Title: PA3483 – DUF4349 domain-containing protein, Pseudomonas aeruginosa

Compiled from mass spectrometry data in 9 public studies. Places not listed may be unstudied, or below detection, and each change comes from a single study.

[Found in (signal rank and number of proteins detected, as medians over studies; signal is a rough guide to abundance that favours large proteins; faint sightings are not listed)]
• cultured cells (Pseudomonas aeruginosa with Pseudomonas phage WCHPA-P1)	rank 1400 of 3400 (1 study)
• cultured cells	rank 1600 of 3500 (6 studies, 1100 to 2100)
• cultured cells (Pseudomonas aeruginosa with Pseudomonas phage phiKZ)	rank 1500 of 3000 (2 studies, 1400 to 1600)

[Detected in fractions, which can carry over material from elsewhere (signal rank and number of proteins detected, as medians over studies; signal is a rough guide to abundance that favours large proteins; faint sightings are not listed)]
• cultured cells, extracellular vesicles	rank 280 of 1200 (1 study)

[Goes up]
• carbenicillin (4 h) vs untreated 4 h control — Pseudomonas aeruginosa clinical isolate LESB58 grown in cation-adjusted Mueller-Hinton broth — 8.7× (n=4)
• piperacillin (4 h) vs untreated 4 h control — Pseudomonas aeruginosa clinical isolate LESB58 grown in cation-adjusted Mueller-Hinton broth — 2.5× (n=4)
• carbenicillin (4 h) vs untreated 4 h control — Pseudomonas aeruginosa clinical isolate LESlike1 grown in cation-adjusted Mueller-Hinton broth — 22× (n=4)

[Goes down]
• 10 µM D3 vs DMSO — Pseudomonas aeruginosa PAO1 cells — 1.6× (n=4)